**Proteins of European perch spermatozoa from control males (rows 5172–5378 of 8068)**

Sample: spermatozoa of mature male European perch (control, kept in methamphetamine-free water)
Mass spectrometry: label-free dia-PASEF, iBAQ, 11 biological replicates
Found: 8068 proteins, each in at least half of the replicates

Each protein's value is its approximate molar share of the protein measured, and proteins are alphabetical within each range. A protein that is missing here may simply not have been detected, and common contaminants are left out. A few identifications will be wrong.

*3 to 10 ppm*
EPR50_G00002680 (ubiquitinyl hydrolase 1) [A0A484DN69]; EPR50_G00004090 (Caprin-1 dimerization domain-containing protein) [A0A484DNL7]; EPR50_G00004370 (Link domain-containing protein) [A0A484DRD4]; EPR50_G00006280 (BTB domain-containing protein) [A0A484DPM3]; EPR50_G00006650 (Alpha-protein kinase 3) [A0A484DQL3]; EPR50_G00009690 (Transient receptor potential cation channel subfamily M member 1) [A0A484DQS3]; EPR50_G00011520 (BZIP domain-containing protein) [A0A484DMK5]; EPR50_G00012570 (Thioredoxin domain-containing protein) [A0A484DJW2]; EPR50_G00012980 (EGF-like domain-containing protein) [A0A484DL76]; EPR50_G00014140 (Phosphatidylinositol 4-kinase type 2) [A0A484DK78]; EPR50_G00016810 (Glyoxylate reductase/hydroxypyruvate reductase b) [A0A484DL57]; EPR50_G00018390 (C2H2-type domain-containing protein) [A0A484DMJ0].
EPR50_G00019530 (SH3 domain-containing protein) [A0A484DPR6]; EPR50_G00024460 (Heat shock cognate 70) [A0A484DIC7]; EPR50_G00025370 (mitogen-activated protein kinase kinase kinase) [A0A484DKB5]; EPR50_G00026800 (Uncharacterized protein) [A0A484DK10]; EPR50_G00027260 (Leucine-, glutamate- and lysine-rich protein 1) [A0A484DKN6]; EPR50_G00027460 (Bromo domain-containing protein) [A0A484DI03]; EPR50_G00031860 (Collagen IV NC1 domain-containing protein) [A0A484DJV1]; EPR50_G00032860 (RNA helicase) [A0A484DF45]; EPR50_G00037880 (PR domain zinc finger protein 2) [A0A484DFJ8]; EPR50_G00039240 (Voltage-dependent L-type calcium channel subunit alpha) [A0A484DEY9]; EPR50_G00040040 (RNA-binding protein 5) [A0A484DH34]; EPR50_G00041730 (Glycosyltransferase 8 domain-containing protein 1) [A0A484DGE6].
EPR50_G00041800 (Kinesin motor domain-containing protein) [A0A484DI60]; EPR50_G00042080 (RRM domain-containing protein) [A0A484DHP9]; EPR50_G00049480 (SH3 domain-containing protein) [A0A484DAY7]; EPR50_G00050810 (Trichohyalin-like) [A0A484DC98]; EPR50_G00051360 (Kinesin motor domain-containing protein) [A0A484DCW1]; EPR50_G00054430 (Metal transporter) [A0A484DEX2]; EPR50_G00054830 (WD repeat and FYVE domain containing 3) [A0A484DDC2]; EPR50_G00063330 (Ion transport domain-containing protein) [A0A484D949]; EPR50_G00064010 (Rad21/Rec8-like protein N-terminal domain-containing protein) [A0A484D8A2]; EPR50_G00064740 (DBF4-type domain-containing protein) [A0A484D9B3]; EPR50_G00066560 (C2H2-type domain-containing protein) [A0A484D9H9]; EPR50_G00071450 (PiggyBac transposable element-derived protein domain-containing protein) [A0A484D646].
EPR50_G00073490 (PNPLA domain-containing protein) [A0A484D4W3]; EPR50_G00075430 (Homeobox domain-containing protein) [A0A484D5C3]; EPR50_G00079230 (Uncharacterized protein) [A0A484D6D5]; EPR50_G00079290 (TOG domain-containing protein) [A0A484D5Y0]; EPR50_G00081260 (TPX2 C-terminal domain-containing protein) [A0A484D6K9]; EPR50_G00084890 (RNA polymerase II assembly factor Rtp1 C-terminal domain-containing protein) [A0A484D1V0]; EPR50_G00086390 (non-specific serine/threonine protein kinase) [A0A484D2G2]; EPR50_G00095920 (MCF.2 cell line derived transforming sequence-like 2) [A0A484CZ21]; EPR50_G00099330 (Coiled-coil domain-containing protein) [A0A484D009]; EPR50_G00100880 (Rab-GAP TBC domain-containing protein) [A0A484D0A8]; EPR50_G00101510 (RRM domain-containing protein) [A0A484D0L0]; EPR50_G00102720 (Protein kinase domain-containing protein) [A0A484D0Z6].
EPR50_G00104250 (Uncharacterized protein) [A0A484CWF9]; EPR50_G00105660 (Biorientation of chromosomes in cell division protein 1-like 1) [A0A484CWS5]; EPR50_G00106730 (receptor protein-tyrosine kinase) [A0A484CX25]; EPR50_G00109870 (Synaptopodin) [A0A484CXU3]; EPR50_G00110420 (Cadherin domain-containing protein) [A0A484CY19]; EPR50_G00111880 (Bromo domain-containing protein) [A0A484CYA3]; EPR50_G00115710 (Acetylserotonin O-methyltransferase-like) [A0A484CSL7]; EPR50_G00119220 (Serine/arginine repetitive matrix protein 2-like) [A0A484CVT7]; EPR50_G00123330 (Armadillo repeat-containing protein 6) [A0A484CTL9]; EPR50_G00124340 (DNA ligase) [A0A484CPA8]; EPR50_G00125740 (vesicle-fusing ATPase) [A0A484CQB2]; EPR50_G00127130 (RabBD domain-containing protein) [A0A484CPP9].
EPR50_G00129960 (RING-type E3 ubiquitin transferase) [A0A484CU69]; EPR50_G00131790 (DMAP1-binding domain-containing protein) [A0A484CQS1]; EPR50_G00132240 (RING-CH-type domain-containing protein) [A0A484CRS4]; EPR50_G00132390 (C2H2-type domain-containing protein) [A0A484CUE5]; EPR50_G00135100 (RNA helicase) [A0A484CRU3]; EPR50_G00136590 (Arsenite-resistance protein 2) [A0A484CS56]; EPR50_G00140630 (ENT domain-containing protein) [A0A484CT51]; EPR50_G00142850 (Nuclear cap-binding protein subunit 3) [A0A484CPI3]; EPR50_G00148400 (Polyadenylate-binding protein) [A0A484CQ54]; EPR50_G00149140 (KIND domain-containing protein) [A0A484CKA6]; EPR50_G00151930 (VWFA domain-containing protein) [A0A484CK47]; EPR50_G00155720 (Cerebellar degeneration-related protein 2-like) [A0A484CFS1].
EPR50_G00166090 (EF-hand domain-containing protein) [A0A484CIT4]; EPR50_G00166550 (PH domain-containing protein) [A0A484CIZ5]; EPR50_G00170480 (E3 ubiquitin-protein ligase Arkadia N-terminal domain-containing protein) [A0A484CDQ1]; EPR50_G00173110 (V-type proton ATPase subunit B, brain isoform) [A0A484CFB7]; EPR50_G00173280 (MPN domain-containing protein) [A0A484CMQ3]; EPR50_G00174560 (THAP-type domain-containing protein) [A0A484CBA5]; EPR50_G00176010 (DNA mismatch repair protein S5 domain-containing protein) [A0A484CB49]; EPR50_G00177600 (Muscular LMNA-interacting protein) [A0A484CCP7]; EPR50_G00180470 (PH domain-containing protein) [A0A484CHQ1]; EPR50_G00182770 (Serine/threonine protein phosphatase 2A regulatory subunit) [A0A484CKK9]; EPR50_G00191600 (Uncharacterized protein) [A0A484CA08]; EPR50_G00192380 (ArfGAP with SH3 domain, ankyrin repeat and PH domain 2b) [A0A484CFY0].
EPR50_G00197170 (C2H2-type domain-containing protein) [A0A484C758]; EPR50_G00197600 (RRM domain-containing protein) [A0A484C748]; EPR50_G00198740 (Dynein heavy chain tail domain-containing protein) [A0A484CDS4]; EPR50_G00201070 (Glycosyl hydrolase family 13 catalytic domain-containing protein) [A0A484C9Y0]; EPR50_G00201890 (VPS9 domain-containing protein) [A0A484C9B1]; EPR50_G00202250 (SH3 domain-containing protein) [A0A484C3R8]; EPR50_G00202660 (Centrosomal protein kizuna) [A0A484C4D8]; EPR50_G00204740 (Uncharacterized protein) [A0A484C5Q4]; EPR50_G00205750 (Lysine-specific histone demethylase) [A0A484C4U1]; EPR50_G00205830 (Kelch domain-containing protein 1) [A0A484C5I7]; EPR50_G00208430 (GLTSCR protein conserved domain-containing protein) [A0A484CBV9]; EPR50_G00211480 (Death domain-containing protein) [A0A484C1R6].
EPR50_G00217230 (Lipase maturation factor) [A0A484C456]; EPR50_G00227450 (SAM domain-containing protein) [A0A484C774]; EPR50_G00229550 (Cyclin-D-binding Myb-like transcription factor 1) [A0A484BZQ9]; EPR50_G00232350 (UDENN domain-containing protein) [A0A484C0A4]; PFLUV_G00000740 (Ribosome receptor lysine/proline rich domain-containing protein) [A0A6A5FIK8]; PFLUV_G00004890 (FHA domain-containing protein) [A0A6A5FLV7]; PFLUV_G00011580 (AH domain-containing protein) [A0A6A5FS00]; PFLUV_G00011680 (Collagen alpha-1(XVII) chain-like) [A0A6A5FS10]; PFLUV_G00014110 (Matrin-type domain-containing protein) [A0A6A5FSQ6]; PFLUV_G00015160 (DUF6729 domain-containing protein) [A0A6A5FPG0]; PFLUV_G00015330 (B30.2/SPRY domain-containing protein) [A0A6A5FNX1]; PFLUV_G00015550 (rhomboid protease) [A0A6A5FPH1].
PFLUV_G00017900 (ubiquitinyl hydrolase 1) [A0A6A5EVE9]; PFLUV_G00023570 (G-protein coupled receptors family 3 profile domain-containing protein) [A0A6A5FQC4]; PFLUV_G00027380 (DnaJ homolog subfamily A member 2) [A0A6A5FQ43]; PFLUV_G00030470 (Serine protease 23) [A0A6A5FEL2]; PFLUV_G00031560 (Methyltransferase like 15) [A0A6A5FLU2]; PFLUV_G00033410 (DUF4211 domain-containing protein) [A0A6A5FCD2]; PFLUV_G00036900 (SAM domain-containing protein) [A0A6A5FL12]; PFLUV_G00038120 (Palmitoyltransferase) [A0A6A5FDH2]; PFLUV_G00038300 (DUF3715 domain-containing protein) [A0A6A5FKD3]; PFLUV_G00039030 (Voltage-dependent L-type calcium channel subunit alpha) [A0A6A5FGT9]; PFLUV_G00039750 (non-specific serine/threonine protein kinase) [A0A6A5FEY2]; PFLUV_G00045440 (Polybromo 1, like) [A0A6A5ER86].
PFLUV_G00049050 (Coiled-coil domain-containing protein 71) [A0A6A5FPR9]; PFLUV_G00054880 (Cyclin N-terminal domain-containing protein) [A0A6A5ELD9]; PFLUV_G00058930 ([Histone H3]-dimethyl-L-lysine(36) demethylase) [A0A6A5FMH5]; PFLUV_G00063800 (FYVE, RhoGEF and PH domain-containing protein 1) [A0A6A5FN78]; PFLUV_G00067740 (PDZ domain-containing protein) [A0A6A5FGD2]; PFLUV_G00070900 (CAP-Gly domain-containing protein) [A0A6A5FGZ9]; PFLUV_G00076600 (ARID domain-containing protein) [A0A6A5FFD8]; PFLUV_G00076920 (Ig-like domain-containing protein) [A0A6A5FI51]; PFLUV_G00077360 (Rapamycin-insensitive companion of mTOR domain-containing protein) [A0A6A5F4W9]; PFLUV_G00077810 (Fibrinogen C-terminal domain-containing protein) [A0A6A5FBY2]; PFLUV_G00081320 (Bromo domain-containing protein) [A0A6A5F6R8]; PFLUV_G00083660 (FH1/FH2 domain-containing protein 3) [A0A6A5F0D2].
PFLUV_G00084560 (Nuclear receptor subfamily 4 group A member 2) [A0A6A5F0L7]; PFLUV_G00085080 (PDZ domain-containing protein) [A0A6A5F0Q6]; PFLUV_G00085120 (Cingulin) [A0A6A5F3U3]; PFLUV_G00087120 (HMG box domain-containing protein) [A0A6A5F9X9]; PFLUV_G00089710 (Collagen alpha-1(XXVIII) chain) [A0A6A5FF71]; PFLUV_G00096300 (UDENN domain-containing protein) [A0A6A5EBK8]; PFLUV_G00097720 (U1-type domain-containing protein) [A0A6A5F0T1]; PFLUV_G00098810 (Plakophilin 3) [A0A6A5EC54]; PFLUV_G00099100 (NAD(P)H oxidase (H2O2-forming)) [A0A6A5EXD7]; PFLUV_G00100450 (UDENN domain-containing protein) [A0A6A5F942]; PFLUV_G00101810 (Exostosin GT47 domain-containing protein) [A0A6A5F9G4]; PFLUV_G00102720 (SUMO-activating enzyme subunit 2) [A0A6A5FCD4].
PFLUV_G00103610 (Malonyl-CoA decarboxylase) [A0A6A5F657]; PFLUV_G00103890 (FYVE, RhoGEF and PH domain-containing protein 4) [A0A6A5FCN5]; PFLUV_G00104320 (Aminopeptidase) [A0A6A5EDP8]; PFLUV_G00107590 (Fibrillar collagen NC1 domain-containing protein) [A0A6A5E906]; PFLUV_G00108330 (Plasmalemma vesicle-associated protein) [A0A6A5E995]; PFLUV_G00110610 (Tyrosine-protein kinase) [A0A6A5F419]; PFLUV_G00114220 (Spindle assembly abnormal protein 6 homolog) [A0A6A5F3H2]; PFLUV_G00115330 (Protein NDNF) [A0A6A5EVQ3]; PFLUV_G00120680 (Dynactin subunit 4) [A0A6A5EU16]; PFLUV_G00121630 (Phospholipid-transporting ATPase) [A0A6A5F2Q1]; PFLUV_G00127430 (RRM domain-containing protein) [A0A6A5F4G2]; PFLUV_G00130750 (Catenin (Cadherin-associated protein), delta 2b) [A0A6A5F4E1].
PFLUV_G00131420 (VWFA domain-containing protein) [A0A6A5E4B4]; PFLUV_G00135340 (DUF4502 domain-containing protein) [A0A6A5ENP5]; PFLUV_G00137060 (C2 NT-type domain-containing protein) [A0A6A5E5F9]; PFLUV_G00137220 (Uncharacterized protein) [A0A6A5E526]; PFLUV_G00142220 (Protein FAM171B) [A0A6A5E267]; PFLUV_G00145730 (FA complementation group B) [A0A6A5EK17]; PFLUV_G00149020 (Telomere-associated protein Rif1 N-terminal domain-containing protein) [A0A6A5E2P4]; PFLUV_G00154840 (Ras-GEF domain-containing protein) [A0A6A5ET01]; PFLUV_G00157070 (C2H2-type domain-containing protein) [A0A6A5EZR0]; PFLUV_G00161100 (mRNA cap guanine-N7 methyltransferase) [A0A6A5ETY9]; PFLUV_G00161650 (C2H2-type domain-containing protein) [A0A6A5ESN0]; PFLUV_G00164140 (Dynactin subunit 1) [A0A6A5DXR4].
PFLUV_G00165960 (Uncharacterized protein) [A0A6A5ENM1]; PFLUV_G00176860 (ABC transporter domain-containing protein) [A0A6A5EA28]; PFLUV_G00179130 (Protein Wnt) [A0A6A5ELD7]; PFLUV_G00179470 (Matrin-type domain-containing protein) [A0A6A5EN08]; PFLUV_G00181870 (PDZ domain-containing protein) [A0A6A5EBG5]; PFLUV_G00184790 (Suppressor of cytokine signaling 7) [A0A6A5DYG1]; PFLUV_G00188460 (Tectorin alpha) [A0A6A5E6B3]; PFLUV_G00191730 (GCF C-terminal domain-containing protein) [A0A6A5DVR7]; PFLUV_G00192620 (Kinesin motor domain-containing protein) [A0A6A5EJW8]; PFLUV_G00193860 (DNA helicase) [A0A6A5DW33]; PFLUV_G00194000 (Oligophrenin-1) [A0A6A5EIL4]; PFLUV_G00195670 (Peptidase S1 domain-containing protein) [A0A6A5EJ24].
PFLUV_G00196740 (Angiomotin C-terminal domain-containing protein) [A0A6A5EDR5]; PFLUV_G00198980 (Taperin) [A0A6A5EMM3]; PFLUV_G00199040 (Voltage-dependent N-type calcium channel subunit alpha) [A0A6A5DTG4]; PFLUV_G00203200 (F-BAR domain-containing protein) [A0A6A5EP92]; PFLUV_G00211120 (BTB domain-containing protein) [A0A6A5E6Z7]; PFLUV_G00216240 (Nuclear receptor coactivator 1) [A0A6A5DSY4]; PFLUV_G00223470 (Prominin 2) [A0A6A5EIB6]; PFLUV_G00224460 (Proteasome activator complex subunit 4 C-terminal domain-containing protein) [A0A6A5EAH7]; PFLUV_G00224750 (Srp40 C-terminal domain-containing protein) [A0A6A5DRT6]; PFLUV_G00225180 (HEAT repeat-containing protein 5B) [A0A6A5DRV4]; PFLUV_G00227410 (Centrosomal protein of 68 kDa) [A0A6A5EQ02]; PFLUV_G00231010 (Protein kinase domain-containing protein) [A0A6A5DQQ5].
PFLUV_G00231530 (RIIa domain-containing protein) [A0A6A5EL02]; PFLUV_G00231580 (LRRCT domain-containing protein) [A0A6A5DQJ6]; PFLUV_G00237250 (Uncharacterized protein) [A0A6A5DRD9]; PFLUV_G00241990 (Dedicator of cytokinesis protein 1) [A0A6A5E0I6]; PFLUV_G00244170 (Protein kinase domain-containing protein) [A0A6A5ECY7]; PFLUV_G00245290 (Membrane protein, palmitoylated 2b (MAGUK p55 subfamily member 2)) [A0A6A5E4K7]; PFLUV_G00247250 (Ubiquitin carboxyl-terminal hydrolase) [A0A6A5E1S2]; PFLUV_G00262830 (PCNA-interacting partner) [A0A6A5DXI5]; PFLUV_G00263280 (USP domain-containing protein) [A0A6A5E891]; PFLUV_G00263550 (Fork-head domain-containing protein) [A0A6A5E236]; PFLUV_G00266460 (Sema domain-containing protein) [A0A6A5DY33]; PFLUV_G00266790 (RING-type domain-containing protein) [A0A6A5E9E0].
PFLUV_G00270020 (Gasdermin pore forming domain-containing protein) [A0A6A5DTE8]; PFLUV_G00276870 (Ig-like domain-containing protein) [A0A6A5E7X8]; PFLUV_G00276990 (GBD/FH3 domain-containing protein) [A0A6A5DZM2].